# Streptococcus pneumoniae lytA, Autolysin

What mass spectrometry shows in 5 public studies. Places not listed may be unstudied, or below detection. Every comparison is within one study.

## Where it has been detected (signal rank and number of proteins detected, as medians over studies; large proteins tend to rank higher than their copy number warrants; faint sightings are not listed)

- cultured cells	rank 260 of 1100 (4 studies, 210 to 340)

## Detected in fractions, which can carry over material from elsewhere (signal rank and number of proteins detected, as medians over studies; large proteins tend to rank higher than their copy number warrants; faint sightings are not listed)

- cultured cells, extracellular vesicles	rank 120 of 660 (1 study)

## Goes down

- cultures of Streptococcus pneumoniae strain 4496; RPMI with glucose vs serum: 1.8-fold (n=6)
- cultures of Streptococcus pneumoniae strain 4559; RPMI with galactose vs serum: 1.7-fold (n=6)